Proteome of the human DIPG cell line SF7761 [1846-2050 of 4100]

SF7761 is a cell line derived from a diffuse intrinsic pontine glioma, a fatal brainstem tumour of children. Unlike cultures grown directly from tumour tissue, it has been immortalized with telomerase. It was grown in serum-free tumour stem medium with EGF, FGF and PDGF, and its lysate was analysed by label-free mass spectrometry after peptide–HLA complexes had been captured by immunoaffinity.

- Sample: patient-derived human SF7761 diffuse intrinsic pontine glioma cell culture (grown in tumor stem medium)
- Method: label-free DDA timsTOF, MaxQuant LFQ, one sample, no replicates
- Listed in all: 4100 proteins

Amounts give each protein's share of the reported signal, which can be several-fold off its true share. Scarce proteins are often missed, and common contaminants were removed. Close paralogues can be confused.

| rank | gene | protein name | amount (ppm) |
| --- | --- | --- | --- |
| 1846 | GRB10 | Growth factor receptor-bound protein 10 | 93 |
| 1847 | NFIA | Nuclear factor 1 A-type | 93 |
| 1848 | SMARCB1 | SWI/SNF-related matrix-associated actin-dependent regulator of chromatin subfamily B member 1 | 93 |
| 1849 | ACTR1B | Beta-centractin | 93 |
| 1850 | EXOSC10 | Exosome complex component 10 | 93 |
| 1851 | ESYT2 | Extended synaptotagmin-2 | 93 |
| 1852 | MEPCE | 7SK snRNA methylphosphate capping enzyme | 92 |
| 1853 | SKIC2 | Superkiller complex protein 2 | 92 |
| 1854 | PCBD2 | Pterin-4-alpha-carbinolamine dehydratase 2 | 92 |
| 1855 | PDS5B | Sister chromatid cohesion protein PDS5 homolog B | 92 |
| 1856 | SCYL2 | SCY1-like protein 2 | 92 |
| 1857 | KDM3B | Lysine-specific demethylase 3B | 92 |
| 1858 | HGH1 | Protein HGH1 homolog | 92 |
| 1859 | LPGAT1 | Acyl-CoA:lysophosphatidylglycerol acyltransferase 1 | 92 |
| 1860 | BCAN | Brevican core protein | 92 |
| 1861 | CAB39 | Calcium-binding protein 39 | 92 |
| 1862 | PIR | Pirin | 92 |
| 1863 | DDX24 | ATP-dependent RNA helicase DDX24 | 92 |
| 1864 | DNAJB11 | DnaJ homolog subfamily B member 11 | 92 |
| 1865 | SORT1 | Sortilin | 92 |
| 1866 | EXOC2 | Exocyst complex component 2 | 92 |
| 1867 | POLDIP2 | Polymerase delta-interacting protein 2 | 92 |
| 1868 | PDCD4 | Programmed cell death protein 4 | 92 |
| 1869 | AASDHPPT | L-aminoadipate-semialdehyde dehydrogenase-phosphopantetheinyl transferase | 92 |
| 1870 | PPP1R7 | Protein phosphatase 1 regulatory subunit 7 | 92 |
| 1871 | ADNP | Activity-dependent neuroprotector homeobox protein | 92 |
| 1872 | NUDT16L1 | Tudor-interacting repair regulator protein | 92 |
| 1873 | MAP2K2 | Dual specificity mitogen-activated protein kinase kinase 2 | 91 |
| 1874 | RMDN1 | Regulator of microtubule dynamics protein 1 | 91 |
| 1875 | RRM2B | Ribonucleoside-diphosphate reductase subunit M2 B | 91 |
| 1876 | SPC24 | Kinetochore protein Spc24 | 91 |
| 1877 | SH3GLB1 | Endophilin-B1 | 91 |
| 1878 | BPHL | Serine hydrolase BPHL | 91 |
| 1879 | DDA1 | DET1- and DDB1-associated protein 1 | 91 |
| 1880 | PMPCA | Mitochondrial-processing peptidase subunit alpha | 91 |
| 1881 | RANBP3 | Ran-binding protein 3 | 91 |
| 1882 | GCA | Grancalcin | 91 |
| 1883 | UFC1 | Ubiquitin-fold modifier-conjugating enzyme 1 | 91 |
| 1884 | POLD1 | DNA polymerase delta catalytic subunit | 91 |
| 1885 | PTGR3 | Prostaglandin reductase 3 | 91 |
| 1886 | CLGN | Calmegin | 91 |
| 1887 | RAB24 | Ras-related protein Rab-24 | 91 |
| 1888 | UMPS | Uridine 5'-monophosphate synthase | 90 |
| 1889 | DHX38 | Pre-mRNA-splicing factor ATP-dependent RNA helicase PRP16 | 90 |
| 1890 | SRGAP2/SRGAP2B/SRGAP2C | SLIT-ROBO Rho GTPase-activating protein 2 | 90 |
| 1891 | TWF1 | Twinfilin-1 | 90 |
| 1892 | WIPI2 | WD repeat domain phosphoinositide-interacting protein 2 | 90 |
| 1893 | STK26 | Serine/threonine-protein kinase 26 | 90 |
| 1894 | APOO | MICOS complex subunit MIC26 | 90 |
| 1895 | ARMC10 | Armadillo repeat-containing protein 10 | 90 |
| 1896 | CLNS1A | Methylosome subunit pICln | 90 |
| 1897 | UFSP2 | Ufm1-specific protease 2 | 90 |
| 1898 | STARD7 | StAR-related lipid transfer protein 7, mitochondrial | 90 |
| 1899 | RB1 | Retinoblastoma-associated protein | 90 |
| 1900 | DHRS7 | Dehydrogenase/reductase SDR family member 7 | 90 |
| 1901 | GALNS | N-acetylgalactosamine-6-sulfatase | 90 |
| 1902 | LPCAT1 | Lysophosphatidylcholine acyltransferase 1 | 90 |
| 1903 | ADPGK | ADP-dependent glucokinase | 89 |
| 1904 | TNKS1BP1 | 182 kDa tankyrase-1-binding protein | 89 |
| 1905 | ITGB5 | Integrin beta-5 | 89 |
| 1906 | ABHD16A | Phosphatidylserine lipase ABHD16A | 89 |
| 1907 | MCCC1 | Methylcrotonoyl-CoA carboxylase subunit alpha, mitochondrial | 89 |
| 1908 | DBT | Lipoamide acyltransferase component of branched-chain alpha-keto acid dehydrogenase complex, mitochondrial | 89 |
| 1909 | SEC16A | Protein transport protein Sec16A | 89 |
| 1910 | AP3D1 | AP-3 complex subunit delta-1 | 89 |
| 1911 | GOLIM4 | Golgi integral membrane protein 4 | 89 |
| 1912 | PLA2G15 | Lysosomal phospholipase A and acyltransferase | 88 |
| 1913 | SMC2 | Structural maintenance of chromosomes protein 2 | 88 |
| 1914 | LAMTOR2 | Ragulator complex protein LAMTOR2 | 88 |
| 1915 | GCDH | Glutaryl-CoA dehydrogenase, mitochondrial | 88 |
| 1916 | ACADS | Short-chain specific acyl-CoA dehydrogenase, mitochondrial | 88 |
| 1917 | MRPL12 | Large ribosomal subunit protein bL12m | 88 |
| 1918 | PDS5A | Sister chromatid cohesion protein PDS5 homolog A | 88 |
| 1919 | MSTO1 | Protein misato homolog 1 | 88 |
| 1920 | DCLK1 | Serine/threonine-protein kinase DCLK1 | 88 |
| 1921 | SRP68 | Signal recognition particle subunit SRP68 | 88 |
| 1922 | CMAS | N-acylneuraminate cytidylyltransferase | 88 |
| 1923 | ECPAS | Proteasome adapter and scaffold protein ECM29 | 87 |
| 1924 | MRPS22 | Small ribosomal subunit protein mS22 | 87 |
| 1925 | NAE1 | NEDD8-activating enzyme E1 regulatory subunit | 87 |
| 1926 | LYPLA2 | Acyl-protein thioesterase 2 | 87 |
| 1927 | MYOF | Myoferlin | 87 |
| 1928 | IPO8 | Importin-8 | 87 |
| 1929 | PGAM5 | Serine/threonine-protein phosphatase PGAM5, mitochondrial | 87 |
| 1930 | DNPH1 | 5-hydroxymethyl-dUMP N-hydrolase | 87 |
| 1931 | ANXA2/ANXA2P2 | Annexin A2 | 87 |
| 1932 | MLLT11 | Protein AF1q | 87 |
| 1933 | SQSTM1 | Sequestosome-1 | 87 |
| 1934 | EIF2B1 | Translation initiation factor eIF2B subunit alpha | 87 |
| 1935 | OSTF1 | Osteoclast-stimulating factor 1 | 86 |
| 1936 | RABGAP1 | Rab GTPase-activating protein 1 | 86 |
| 1937 | SAP130 | Histone deacetylase complex subunit SAP130 | 86 |
| 1938 | LMAN2L | VIP36-like protein | 86 |
| 1939 | EEA1 | Early endosome antigen 1 | 86 |
| 1940 | ARHGAP17 | Rho GTPase-activating protein 17 | 86 |
| 1941 | GALK1 | Galactokinase | 86 |
| 1942 | CAPN2 | Calpain-2 catalytic subunit | 86 |
| 1943 | DDX59 | Probable ATP-dependent RNA helicase DDX59 | 86 |
| 1944 | HPF1 | Histone PARylation factor 1 | 86 |
| 1945 | INF2 | Inverted formin-2 | 86 |
| 1946 | MRPS7 | Small ribosomal subunit protein uS7m | 86 |
| 1947 | SLC25A15 | Mitochondrial ornithine transporter 1 | 86 |
| 1948 | TWF2 | Twinfilin-2 | 86 |
| 1949 | CASK | Peripheral plasma membrane protein CASK | 86 |
| 1950 | IDS | Iduronate 2-sulfatase | 86 |
| 1951 | HARS1 | Histidine--tRNA ligase, cytoplasmic | 86 |
| 1952 | TEAD1/TEAD3 | Transcriptional enhancer factor TEF-1 | 86 |
| 1953 | PPP3CA | Protein phosphatase 3 catalytic subunit alpha | 85 |
| 1954 | SERPINB6 | Serpin B6 | 85 |
| 1955 | MBD3 | Methyl-CpG-binding domain protein 3 | 85 |
| 1956 | DNMT1 | DNA (cytosine-5)-methyltransferase 1 | 85 |
| 1957 | WBP2 | WW domain-binding protein 2 | 85 |
| 1958 | RNMT | mRNA cap guanine-N(7) methyltransferase | 85 |
| 1959 | SNRNP27 | U4/U6.U5 small nuclear ribonucleoprotein 27 kDa protein | 85 |
| 1960 | HM13 | Signal peptide peptidase | 85 |
| 1961 | USP15 | Ubiquitin carboxyl-terminal hydrolase 15 | 85 |
| 1962 | ATL2 | Atlastin-2 | 85 |
| 1963 | PITRM1 | Presequence protease, mitochondrial | 85 |
| 1964 | NLGN4X/NLGN4Y | Neuroligin-4, X-linked | 85 |
| 1965 | BCAP29 | B-cell receptor-associated protein 29 | 85 |
| 1966 | HPRT1 | Hypoxanthine-guanine phosphoribosyltransferase | 85 |
| 1967 | ATAD1 | Outer mitochondrial transmembrane helix translocase | 85 |
| 1968 | LIN7A | Protein lin-7 homolog A | 85 |
| 1969 | DCAKD | Dephospho-CoA kinase domain-containing protein | 85 |
| 1970 | QRICH1 | Transcriptional regulator QRICH1 | 84 |
| 1971 | VPS26A | Vacuolar protein sorting-associated protein 26A | 84 |
| 1972 | NTPCR | Cancer-related nucleoside-triphosphatase | 84 |
| 1973 | NSF | Vesicle-fusing ATPase | 84 |
| 1974 | POLR2B | DNA-directed RNA polymerase II subunit RPB2 | 84 |
| 1975 | PITPNA | Phosphatidylinositol transfer protein alpha isoform | 84 |
| 1976 | EMC2 | ER membrane protein complex subunit 2 | 84 |
| 1977 | ACY1 | Aminoacylase-1 | 84 |
| 1978 | MAGED1 | Melanoma-associated antigen D1 | 84 |
| 1979 | AKR1C1 | Aldo-keto reductase family 1 member C1 | 84 |
| 1980 | FBL | rRNA 2'-O-methyltransferase fibrillarin | 83 |
| 1981 | CD59 | CD59 glycoprotein | 83 |
| 1982 | GFUS | GDP-L-fucose synthase | 83 |
| 1983 | ACIN1 | Apoptotic chromatin condensation inducer in the nucleus | 83 |
| 1984 | C11orf54 | Ester hydrolase C11orf54 | 83 |
| 1985 | PEX14 | Peroxisomal membrane protein PEX14 | 83 |
| 1986 | SAR1B | Small COPII coat GTPase SAR1B | 83 |
| 1987 | TMEM106B | Transmembrane protein 106B | 83 |
| 1988 | RPA2 | Replication protein A 32 kDa subunit | 83 |
| 1989 | TBCD | Tubulin-specific chaperone D | 83 |
| 1990 | GNAO1 | Guanine nucleotide-binding protein G(o) subunit alpha | 83 |
| 1991 | PTPN23 | Tyrosine-protein phosphatase non-receptor type 23 | 83 |
| 1992 | TRMT6 | tRNA (adenine(58)-N(1))-methyltransferase non-catalytic subunit TRM6 | 83 |
| 1993 | RPS18 | Small ribosomal subunit protein uS13 | 83 |
| 1994 | PPM1F | Protein phosphatase 1F | 83 |
| 1995 | PCNP | PEST proteolytic signal-containing nuclear protein | 82 |
| 1996 | UBE3C | Ubiquitin-protein ligase E3C | 82 |
| 1997 | HSPA13 | Heat shock 70 kDa protein 13 | 82 |
| 1998 | WDR18 | WD repeat-containing protein 18 | 82 |
| 1999 | NUP85 | Nuclear pore complex protein Nup85 | 82 |
| 2000 | COG5 | Conserved oligomeric Golgi complex subunit 5 | 82 |
| 2001 | DDX23 | Probable ATP-dependent RNA helicase DDX23 | 82 |
| 2002 | C4B | Complement C4-B | 82 |
| 2003 | TPD52L2 | Tumor protein D54 | 82 |
| 2004 | THOP1 | Thimet oligopeptidase | 82 |
| 2005 | GBE1 | 1,4-alpha-glucan-branching enzyme | 82 |
| 2006 | LUC7L3 | Luc7-like protein 3 | 82 |
| 2007 | UBE2H | Ubiquitin-conjugating enzyme E2 H | 82 |
| 2008 | MFSD10 | Major facilitator superfamily domain-containing protein 10 | 81 |
| 2009 | STUB1 | E3 ubiquitin-protein ligase CHIP | 81 |
| 2010 | RFC5 | Replication factor C subunit 5 | 81 |
| 2011 | RPS11 | Small ribosomal subunit protein uS17 | 81 |
| 2012 | UPF1 | Regulator of nonsense transcripts 1 | 81 |
| 2013 | MYEF2 | Myelin expression factor 2 | 81 |
| 2014 | NUP153 | Nuclear pore complex protein Nup153 | 81 |
| 2015 | RAD21 | Double-strand-break repair protein rad21 homolog | 81 |
| 2016 | STK11IP | Serine/threonine-protein kinase 11-interacting protein | 81 |
| 2017 | SNRPA1 | U2 small nuclear ribonucleoprotein A' | 81 |
| 2018 | UBXN1 | UBX domain-containing protein 1 | 81 |
| 2019 | SMARCAD1 | SWI/SNF-related matrix-associated actin-dependent regulator of chromatin subfamily A containing DEAD/H box 1 | 81 |
| 2020 | CBR3 | Carbonyl reductase [NADPH] 3 | 81 |
| 2021 | MAIP1 | m-AAA protease-interacting protein 1, mitochondrial | 81 |
| 2022 | MRPS25 | Small ribosomal subunit protein mS25 | 80 |
| 2023 | PLXNB2 | Plexin-B2 | 80 |
| 2024 | SUCLA2 | Succinate--CoA ligase [ADP-forming] subunit beta, mitochondrial | 80 |
| 2025 | NDUFA5 | NADH dehydrogenase [ubiquinone] 1 alpha subcomplex subunit 5 | 80 |
| 2026 | FNDC3A | Fibronectin type-III domain-containing protein 3A | 80 |
| 2027 | TEX10 | Testis-expressed protein 10 | 80 |
| 2028 | SMC1A | Structural maintenance of chromosomes protein 1A | 80 |
| 2029 | EPHB3 | Ephrin type-B receptor 3 | 80 |
| 2030 | CPSF2 | Cleavage and polyadenylation specificity factor subunit 2 | 80 |
| 2031 | RUSF1 | RUS family member 1 | 80 |
| 2032 | RAE1 | mRNA export factor RAE1 | 80 |
| 2033 | USP24 | Ubiquitin carboxyl-terminal hydrolase 24 | 80 |
| 2034 | NUP188 | Nucleoporin NUP188 | 79 |
| 2035 | CACNA2D1 | Voltage-dependent calcium channel subunit alpha-2/delta-1 | 79 |
| 2036 | CHKB | Choline/ethanolamine kinase | 79 |
| 2037 | RAB13 | Ras-related protein Rab-13 | 79 |
| 2038 | ACSS1 | Acetyl-coenzyme A synthetase 2-like, mitochondrial | 79 |
| 2039 | AAGAB | Alpha- and gamma-adaptin-binding protein p34 | 79 |
| 2040 | DKC1 | H/ACA ribonucleoprotein complex subunit DKC1 | 79 |
| 2041 | ROCK1 | Rho-associated protein kinase 1 | 79 |
| 2042 | LEMD2 | LEM domain-containing protein 2 | 79 |
| 2043 | ANGPTL2 | Angiopoietin-related protein 2 | 79 |
| 2044 | CXADR | Coxsackievirus and adenovirus receptor | 79 |
| 2045 | U2SURP | U2 snRNP-associated SURP motif-containing protein | 79 |
| 2046 | SNX3 | Sorting nexin-3 | 79 |
| 2047 | RAB9A | Ras-related protein Rab-9A | 79 |
| 2048 | NRP2 | Neuropilin-2 | 78 |
| 2049 | EML4 | Echinoderm microtubule-associated protein-like 4 | 78 |
| 2050 | RASA4/RASA4B | Ras GTPase-activating protein 4 | 78 |